# KRTCAP2 Uncharacterized protein, Sus scrofa

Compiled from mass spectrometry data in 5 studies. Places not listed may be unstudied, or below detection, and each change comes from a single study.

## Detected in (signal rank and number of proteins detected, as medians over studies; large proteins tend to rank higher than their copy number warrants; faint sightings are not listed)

• cecum — no. 480 of 3500 (1 study)
• stomach pylorus — no. 450 of 3000 (1 study)
• stomach fundus — no. 410 of 2400 (1 study)
• ileum — no. 600 of 3300 (1 study)
• pancreas — no. 1700 of 6900 (1 study)
• pancreatic ductal organoids — no. 2000 of 8300 (1 study)
• pituitary gland — no. 3000 of 6400 (1 study)
• longissimus dorsi muscle — no. 3000 of 5100 (1 study)

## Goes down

• 6 months vs 0 months old, large-body Lijiang pigs — longissimus dorsi muscle of large-body Lijiang pigs — 1.7x (n=3)
• 6 months vs 0 months old, small-body Lijiang pigs — longissimus dorsi muscle of small-body Lijiang pigs — 1.5x (n=3)